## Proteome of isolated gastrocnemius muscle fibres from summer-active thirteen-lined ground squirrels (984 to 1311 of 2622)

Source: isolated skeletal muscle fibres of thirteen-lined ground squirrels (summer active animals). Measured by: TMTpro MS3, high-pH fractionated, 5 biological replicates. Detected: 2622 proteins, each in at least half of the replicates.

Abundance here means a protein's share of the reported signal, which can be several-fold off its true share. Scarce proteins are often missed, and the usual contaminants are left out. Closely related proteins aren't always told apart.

rank,gene_name,name,abundance (%)
984,I3MM30,U1 small nuclear ribonucleoprotein 70 kDa,0.013
985,SCN1B,Sodium voltage-gated channel beta subunit 1,0.013
986,HSPB3,Heat shock protein family B (small) member 3,0.013
987,SNTA1,Syntrophin alpha 1,0.013
988,ALPK3,Alpha kinase 3,0.013
989,WARS1,"Tryptophan--tRNA ligase, cytoplasmic",0.013
990,RNH1,Ribonuclease inhibitor,0.013
991,MRPL13,Mitochondrial ribosomal protein L13,0.013
992,EPM2AIP1,EPM2A interacting protein 1,0.013
993,HRAS,"HRas proto-oncogene, GTPase",0.013
994,COL12A1,Collagen type XII alpha 1 chain,0.013
995,HPRT1,Hypoxanthine phosphoribosyltransferase,0.013
996,GNG12,Guanine nucleotide-binding protein subunit gamma,0.013
997,PPP1R12B,Protein phosphatase 1 regulatory subunit,0.013
998,A0A287D3M1,40S ribosomal protein S4,0.013
999,ANO6,Anoctamin,0.013
1000,GBE1,"Isoform of A0A287DET0, 1,4-alpha-glucan branching enzyme",0.013
1001,EIF5B,Eukaryotic translation initiation factor 5B,0.013
1002,RPL37A,Ribosomal protein L37a,0.013
1003,ERMP1,Endoplasmic reticulum metallopeptidase 1,0.013
1004,ACSS3,propionate--CoA ligase,0.013
1005,Rps26,40S ribosomal protein S26,0.013
1006,Podxl,Podocalyxin,0.013
1007,TPD52,Tumor protein D52,0.013
1008,CKAP5,Cytoskeleton associated protein 5,0.013
1009,H2BC5,Histone H2B,0.013
1010,MRPL47,Mitochondrial ribosomal protein L47,0.012
1011,I3N055,Cordon-bleu ubiquitin-like domain-containing protein,0.012
1012,TGFBI,Transforming growth factor beta induced,0.012
1013,LOC101956307,Histone H3,0.012
1014,I3MA78,Ig-like domain-containing protein,0.012
1015,GPCPD1,Glycerophosphocholine phosphodiesterase 1,0.012
1016,prnp,Major prion protein,0.012
1017,ABLIM1,"Isoform of A0A287CZY9, Actin binding LIM protein 1",0.012
1018,PDPR,Pyruvate dehydrogenase phosphatase regulatory subunit,0.012
1019,Dnajb11,DnaJ heat shock protein family (Hsp40) member B11,0.012
1020,TRIM54,Tripartite motif-containing protein 54,0.012
1021,RPL36,60S ribosomal protein L36,0.012
1022,MGLL,Monoglyceride lipase,0.012
1023,CYB5B,Cytochrome b5 type B,0.012
1024,HSD17B12,Hydroxysteroid 17-beta dehydrogenase 12,0.012
1025,COPB1,Coatomer subunit beta,0.012
1026,LUC7L2,Putative RNA-binding protein Luc7-like 2,0.012
1027,OLA1,Obg-like ATPase 1,0.012
1028,Spr,Sepiapterin reductase,0.012
1029,LOC101966864,"Cytochrome c oxidase subunit 7A2, mitochondrial",0.012
1030,CHMP4B,Charged multivesicular body protein 4B,0.012
1031,LMAN1,"Lectin, mannose binding 1",0.012
1032,NPTN,Neuroplastin,0.012
1033,CUL2,Cullin 2,0.012
1034,SCO1,"Protein SCO1 homolog, mitochondrial",0.012
1035,APOD,Apolipoprotein D,0.012
1036,FKBP4,peptidylprolyl isomerase,0.012
1037,NSFL1C,NSFL1 cofactor p47,0.012
1038,ATP5F1E,ATP synthase F1 subunit epsilon,0.012
1039,RAC1,Rac family small GTPase 1,0.012
1040,PPIF,Peptidyl-prolyl cis-trans isomerase,0.012
1041,CDNF,Cerebral dopamine neurotrophic factor,0.012
1042,MFN2,Mitofusin 2,0.012
1043,TRAP1,TNF receptor associated protein 1,0.012
1044,STAT5B,Signal transducer and activator of transcription,0.012
1045,DIAPH1,Diaphanous related formin 1,0.012
1046,EIF3J,Eukaryotic translation initiation factor 3 subunit J,0.012
1047,WFS1,Wolframin ER transmembrane glycoprotein,0.012
1048,PMPCA,"Peptidase, mitochondrial processing alpha subunit",0.012
1049,ATP8,ATP synthase protein 8,0.012
1050,ATP1B2,Sodium/potassium-transporting ATPase subunit beta,0.012
1051,H2AJ,Histone H2A,0.012
1052,STAU2,Double-stranded RNA-binding protein Staufen homolog 2,0.012
1053,SDHC,"Succinate dehydrogenase cytochrome b560 subunit, mitochondrial",0.012
1054,MLEC,Malectin,0.012
1055,RAB2A,"RAB2A, member RAS oncogene family",0.012
1056,Rps23,40S ribosomal protein S23,0.012
1057,ACSL6,Long-chain-fatty-acid--CoA ligase,0.011
1058,CPOX,coproporphyrinogen oxidase,0.011
1059,EHHADH,"Isoform of A0A287DAC2, enoyl-CoA hydratase",0.011
1060,Ppia,Peptidyl-prolyl cis-trans isomerase,0.011
1061,LTN1,E3 ubiquitin-protein ligase listerin,0.011
1062,GPAM,"Glycerol-3-phosphate acyltransferase 1, mitochondrial",0.011
1063,H1-1,"H1.1 linker histone, cluster member",0.011
1064,IARS1,isoleucine--tRNA ligase,0.011
1065,PRX,Periaxin,0.011
1066,METTL7A,Methyltransferase like 7A,0.011
1067,EIF2S1,Eukaryotic translation initiation factor 2 subunit 1,0.011
1068,ARIH1,RBR-type E3 ubiquitin transferase,0.011
1069,DRG1,Developmentally regulated GTP binding protein 1,0.011
1070,TBRG4,Transforming growth factor beta regulator 4,0.011
1071,HMOX2,heme oxygenase (biliverdin-producing),0.011
1072,AGPAT5,1-acylglycerol-3-phosphate O-acyltransferase 5,0.011
1073,GNB1,G protein subunit beta 1,0.011
1074,O54761,Alpha-1-antitrypsin-like protein GS55-MS,0.011
1075,Adsl,Adenylosuccinate lyase,0.011
1076,APOH,Beta-2-glycoprotein 1,0.011
1077,PACSIN2,Protein kinase C and casein kinase substrate in neurons 2,0.011
1078,LOC101960165,"Acyl-coenzyme A thioesterase 2, mitochondrial",0.011
1079,GSTZ1,maleylacetoacetate isomerase,0.011
1080,MICU1,Mitochondrial calcium uptake 1,0.011
1081,ACSS1,Acetyl-coenzyme A synthetase,0.011
1082,MRPL3,Mitochondrial ribosomal protein L3,0.011
1083,HSPB7,Heat shock protein family B (small) member 7,0.011
1084,EIF3F,Eukaryotic translation initiation factor 3 subunit F,0.011
1085,TPR,Nucleoprotein TPR,0.011
1086,A0A287DCJ4,60S ribosomal protein L21,0.011
1087,Ftl,Ferritin,0.011
1088,RAB5C,"RAB5C, member RAS oncogene family",0.011
1089,Csde1,Cold shock domain containing E1,0.011
1090,FAM98A,Family with sequence similarity 98 member A,0.011
1091,A0A287D764,Ribosomal protein,0.011
1092,RPS27L,"Isoform of A0A287DDS2, 40S ribosomal protein S27",0.011
1093,SYNCRIP,Synaptotagmin binding cytoplasmic RNA interacting protein,0.011
1094,PLG,Plasminogen,0.011
1095,CCDC47,Coiled-coil domain containing 47,0.011
1096,DCTN1,Dynactin subunit 1,0.011
1097,Aarsd1,Alanyl-tRNA synthetase domain containing 1,0.011
1098,Clic4,Chloride intracellular channel protein,0.011
1099,PARP1,Poly [ADP-ribose] polymerase,0.011
1100,ANK1,Ankyrin 1,0.011
1101,CLPTM1,CLPTM1 regulator of GABA type A receptor forward trafficking,0.011
1102,HDLBP,High density lipoprotein binding protein,0.011
1103,YWHAB,Tyrosine 3-monooxygenase/tryptophan 5-monooxygenase activation protein beta,0.011
1104,DDX5,Probable ATP-dependent RNA helicase DDX5,0.011
1105,PRPF19,Pre-mRNA-processing factor 19,0.011
1106,ISCU,Iron-sulfur cluster assembly enzyme,0.011
1107,EEF1D,"Isoform of A0A287CTI0, Eukaryotic translation elongation factor 1 delta",0.011
1108,ADK,Adenosine kinase,0.011
1109,GDI1,Rab GDP dissociation inhibitor,0.011
1110,TTC37,Tetratricopeptide repeat domain 37,0.011
1111,HBS1L,HBS1-like protein,0.011
1112,SPAG9,Sperm associated antigen 9,0.011
1113,TMCC1,Transmembrane and coiled-coil domain family 1,0.011
1114,NUP205,Nucleoporin 205,0.011
1115,AGK,"Acylglycerol kinase, mitochondrial",0.011
1116,NAXD,ATP-dependent (S)-NAD(P)H-hydrate dehydratase,0.011
1117,DNAJC11,DnaJ heat shock protein family (Hsp40) member C11,0.011
1118,IDE,Insulin degrading enzyme,0.011
1119,PPP5C,Serine/threonine-protein phosphatase,0.011
1120,COPS7B,COP9 signalosome subunit 7B,0.011
1121,Rtn3,Reticulon,0.011
1122,TOP1,DNA topoisomerase I,0.01
1123,TSC22D3,TSC22 domain family member 3,0.01
1124,PGM5,Phosphoglucomutase 5,0.01
1125,SNAP23,Synaptosomal-associated protein,0.01
1126,CDK5,Cyclin dependent kinase 5,0.01
1127,SAR1A,Secretion associated Ras related GTPase 1A,0.01
1128,Septin7,Septin,0.01
1129,ESAM,Endothelial cell adhesion molecule,0.01
1130,ACAD10,Acyl-CoA dehydrogenase family member 10,0.01
1131,COL1A1,"Isoform of A0A287CWH6, Collagen type I alpha 1 chain",0.01
1132,KARS1,Lysine--tRNA ligase,0.01
1133,HTT,Huntingtin,0.01
1134,TRIM55,Tripartite motif containing 55,0.01
1135,Cfl1,"Isoform of A0A287D7N2, Cofilin 1",0.01
1136,NPLOC4,"NPL4 homolog, ubiquitin recognition factor",0.01
1137,ATP6V0D1,V-type proton ATPase subunit,0.01
1138,PRXL2A,Peroxiredoxin like 2A,0.01
1139,NEK7,NIMA related kinase 7,0.01
1140,GSTM4,glutathione transferase,0.01
1141,MTDH,Metadherin,0.01
1142,Apoo,MICOS complex subunit,0.01
1143,GMPR,GMP reductase,0.01
1144,Tuba1c,Tubulin alpha chain,0.01
1145,Ywhaq,"Isoform of A0A287D7J8, Tyrosine 3-monooxygenase/tryptophan 5-monooxygenase activation protein theta",0.01
1146,Mcur1,Mitochondrial calcium uniporter regulator 1,0.01
1147,TJP1,Tight junction protein 1,0.01
1148,TMCO1,Calcium load-activated calcium channel,0.01
1149,MYO1D,Myosin ID,0.01
1150,NT5DC3,5'-nucleotidase domain containing 3,0.01
1151,DYNLL1,Dynein light chain,0.01
1152,SRI,Sorcin,0.01
1153,FN1,Fibronectin,0.01
1154,SNRPD2,Small nuclear ribonucleoprotein Sm D2,0.01
1155,CPA3,Carboxypeptidase A3,0.01
1156,LOC101972042,"3-ketoacyl-CoA thiolase A, peroxisomal-like",0.01
1157,CPT1A,carnitine O-palmitoyltransferase,0.01
1158,IST1,IST1 homolog,0.01
1159,Rps25,40S ribosomal protein S25,0.01
1160,RPL38,60S ribosomal protein L38,0.01
1161,MRPL37,Mitochondrial ribosomal protein L37,0.01
1162,A0A287DDP8,60S ribosomal protein L21,0.01
1163,PLAA,Phospholipase A2 activating protein,0.01
1164,CDK5RAP3,CDK5 regulatory subunit associated protein 3,0.01
1165,EIF4G3,Eukaryotic translation initiation factor 4 gamma 3,0.01
1166,Map3k20,"Isoform of I3MCR4, Mitogen-activated protein kinase kinase kinase 20",0.01
1167,DNAJC7,DnaJ heat shock protein family (Hsp40) member C7,0.0099
1168,TMED7,Transmembrane p24 trafficking protein 7,0.0099
1169,Mpc2,Mitochondrial pyruvate carrier,0.0099
1170,NDUFAF4,NADH dehydrogenase [ubiquinone] 1 alpha subcomplex assembly factor 4,0.0099
1171,PAFAH1B1,Platelet-activating factor acetylhydrolase IB subunit alpha,0.0099
1172,ERP29,Endoplasmic reticulum resident protein 29,0.0098
1173,Psme2,Proteasome activator subunit 2,0.0098
1174,ERAP1,Aminopeptidase,0.0098
1175,DTNA,Dystrobrevin alpha,0.0098
1176,DYNC1LI2,Dynein light intermediate chain,0.0097
1177,MMRN2,Multimerin 2,0.0097
1178,VBP1,Prefoldin subunit 3,0.0097
1179,PDIA4,Protein disulfide-isomerase A4,0.0097
1180,SF3B3,Splicing factor 3b subunit 3,0.0097
1181,HARS1,"Histidine--tRNA ligase, cytoplasmic",0.0097
1182,Banf1,Barrier to autointegration factor 1,0.0096
1183,PPOX,Protoporphyrinogen oxidase,0.0096
1184,COPB2,Coatomer subunit beta',0.0096
1185,HSPA12B,Heat shock protein family A (Hsp70) member 12B,0.0096
1186,AGPS,Alkylglycerone-phosphate synthase,0.0096
1187,MARS1,"Methionine--tRNA ligase, cytoplasmic",0.0096
1188,EIF4G2,Eukaryotic translation initiation factor 4 gamma 2,0.0096
1189,PPIB,Peptidyl-prolyl cis-trans isomerase,0.0095
1190,GEMIN4,"Isoform of I3MY36, Glyoxalase domain containing 4",0.0095
1191,KPNA1,Importin subunit alpha,0.0095
1192,COX17,Cytochrome c oxidase copper chaperone,0.0095
1193,ND4,NADH-ubiquinone oxidoreductase chain 4,0.0095
1194,CBR3,Carbonyl reductase (NADPH),0.0095
1195,EIF4A1,ATP-dependent RNA helicase,0.0095
1196,MRPL19,Mitochondrial ribosomal protein L19,0.0094
1197,STUB1,RING-type E3 ubiquitin transferase,0.0094
1198,RDX,Radixin,0.0094
1199,GLO1,Lactoylglutathione lyase,0.0094
1200,FITM2,Fat storage inducing transmembrane protein 2,0.0094
1201,ILK,Integrin-linked protein kinase,0.0094
1202,NBAS,NBAS subunit of NRZ tethering complex,0.0094
1203,NUMA1,Nuclear mitotic apparatus protein 1,0.0093
1204,PARP3,Poly [ADP-ribose] polymerase,0.0093
1205,ABCB6,ATP-binding cassette sub-family B member 6,0.0093
1206,SNU13,Ribonucloprotein,0.0093
1207,LOC101975023,Cold shock domain-containing protein E1-like,0.0093
1208,RRAS,RAS related,0.0093
1209,ENDOD1,Endonuclease domain containing 1,0.0093
1210,F13A1,Coagulation factor XIII A chain,0.0093
1211,CRYZ,Crystallin zeta,0.0093
1212,LOC101963041,Histone H3,0.0093
1213,MRPS16,Mitochondrial ribosomal protein S16,0.0092
1214,C4orf54,Chromosome 4 open reading frame 54,0.0092
1215,SIRT2,Sirtuin 2,0.0092
1216,LARP1,"La ribonucleoprotein 1, translational regulator",0.0092
1217,Vamp3,Vesicle associated membrane protein 3,0.0092
1218,CISD3,CDGSH iron sulfur domain 3,0.0092
1219,TNS1,Tensin 1,0.0092
1220,ATP6V1B2,Vacuolar proton pump subunit B,0.0092
1221,ETFRF1,Electron transfer flavoprotein regulatory factor 1,0.0092
1222,SNRNP200,U5 small nuclear ribonucleoprotein 200 kDa helicase,0.0092
1223,PSMB3,Proteasome subunit beta,0.0091
1224,RAB21,Ras-related protein Rab-21,0.0091
1225,PRKAB2,Protein kinase AMP-activated non-catalytic subunit beta 2,0.0091
1226,NAE1,NEDD8-activating enzyme E1 regulatory subunit,0.0091
1227,USO1,USO1 vesicle transport factor,0.0091
1228,RDH11,Retinol dehydrogenase 11,0.0091
1229,CTSV,Cathepsin V,0.0091
1230,NDUFAF1,"Complex I intermediate-associated protein 30, mitochondrial",0.0091
1231,ATP6V1E1,ATPase H+ transporting V1 subunit E1,0.009
1232,S100A1,Protein S100,0.009
1233,A0A287D2F5,60S ribosomal protein L30,0.009
1234,FBP1,fructose-bisphosphatase,0.009
1235,RAB24,"RAB24, member RAS oncogene family",0.009
1236,EPB41,Protein 4.1,0.009
1237,RETSAT,Retinol saturase,0.009
1238,Akr1b1,Aldo-keto reductase family 1 member B,0.009
1239,UBE2V2,Ubiquitin conjugating enzyme E2 V2,0.009
1240,ERH,Enhancer of rudimentary homolog,0.0089
1241,LOC101965492,Poliovirus receptor homolog,0.0089
1242,NAA50,"N(alpha)-acetyltransferase 50, NatE catalytic subunit",0.0089
1243,I3MPJ3,Aminotransferase class V domain-containing protein,0.0089
1244,SPTA1,"Spectrin alpha, erythrocytic 1",0.0089
1245,LRRC20,Leucine rich repeat containing 20,0.0089
1246,LSMEM1,Leucine rich single-pass membrane protein 1,0.0089
1247,GET4,Guided entry of tail-anchored proteins factor 4,0.0089
1248,ACSL4,Acyl-CoA synthetase long chain family member 4,0.0089
1249,MRPL32,Mitochondrial ribosomal protein L32,0.0089
1250,TMX4,Thioredoxin related transmembrane protein 4,0.0089
1251,TMX3,Thioredoxin related transmembrane protein 3,0.0088
1252,Acyp2,Acylphosphatase,0.0088
1253,MAPRE3,Microtubule associated protein RP/EB family member 3,0.0088
1254,ATP5MF,"ATP synthase subunit f, mitochondrial",0.0088
1255,AP2M1,AP-2 complex subunit mu,0.0088
1256,DNM2,dynamin GTPase,0.0088
1257,NIT2,Nitrilase family member 2,0.0088
1258,TNXB,Tenascin XB,0.0087
1259,ECSIT,"Evolutionarily conserved signaling intermediate in Toll pathway, mitochondrial",0.0087
1260,SERBP1,SERPINE1 mRNA binding protein 1,0.0087
1261,Dstn,"Destrin, actin depolymerizing factor",0.0087
1262,PRKCSH,Glucosidase 2 subunit beta,0.0087
1263,SMIM26,Small integral membrane protein 26,0.0087
1264,ATP6V1A,H(+)-transporting two-sector ATPase,0.0087
1265,MECP2,Methyl-CpG-binding protein 2,0.0086
1266,DAP3,Death associated protein 3,0.0086
1267,AP2A1,AP-2 complex subunit alpha,0.0086
1268,SSR4,Translocon-associated protein subunit delta,0.0086
1269,LOC101975937,Transmembrane protein 126A,0.0086
1270,CAV2,Caveolin,0.0086
1271,TMX1,Thioredoxin related transmembrane protein 1,0.0086
1272,A2M,Alpha-2-macroglobulin,0.0086
1273,Tardbp,TAR DNA-binding protein 43,0.0086
1274,XIRP1,Xin actin binding repeat containing 1,0.0085
1275,Rab18,Ras-related protein Rab-18,0.0085
1276,ACSL3,Acyl-CoA synthetase long chain family member 3,0.0085
1277,EPB41L2,Erythrocyte membrane protein band 4.1 like 2,0.0085
1278,SEC23A,Protein transport protein SEC23,0.0085
1279,Tmed5,Transmembrane p24 trafficking protein 5,0.0085
1280,CRKL,"CRK like proto-oncogene, adaptor protein",0.0085
1281,CA14,Carbonic anhydrase 14,0.0084
1282,API5,Apoptosis inhibitor 5,0.0084
1283,CPNE1,RNA binding motif protein 12,0.0084
1284,ROCK2,Rho-associated protein kinase,0.0084
1285,VPS29,Vacuolar protein sorting-associated protein 29,0.0084
1286,PSMD8,26S proteasome non-ATPase regulatory subunit 8,0.0084
1287,GYG1,Glycogenin 1,0.0084
1288,GSTO1,Glutathione S-transferase omega,0.0084
1289,LYPLA1,palmitoyl-protein hydrolase,0.0084
1290,PFDN1,Prefoldin subunit 1,0.0083
1291,GRB2,Growth factor receptor bound protein 2,0.0083
1292,FAM136A,Protein FAM136A,0.0083
1293,CAPN2,Calpain-2 catalytic subunit,0.0083
1294,TMX2,Thioredoxin-related transmembrane protein 2,0.0083
1295,MRPL38,Mitochondrial ribosomal protein L38,0.0082
1296,MRPL15,"39S ribosomal protein L15, mitochondrial",0.0082
1297,PURA,Purine rich element binding protein A,0.0082
1298,CORO6,Coronin,0.0082
1299,PRDX5,Peroxiredoxin-5,0.0082
1300,LOC106145384,Carboxylic ester hydrolase,0.0082
1301,DCTN4,Dynactin subunit 4,0.0082
1302,I3MLM5,Microtubule-associated protein,0.0082
1303,GDPD1,Glycerophosphodiester phosphodiesterase domain containing 1,0.0081
1304,CCPG1,Cell cycle progression 1,0.0081
1305,NEK9,NIMA related kinase 9,0.0081
1306,ND1,NADH-ubiquinone oxidoreductase chain 1,0.0081
1307,SMC1A,Structural maintenance of chromosomes protein,0.0081
1308,USP4,Ubiquitin carboxyl-terminal hydrolase,0.0081
1309,CAD,CAD protein,0.0081
1310,EMC3,ER membrane protein complex subunit 3,0.0081
1311,GLIPR2,GLI pathogenesis related 2,0.0081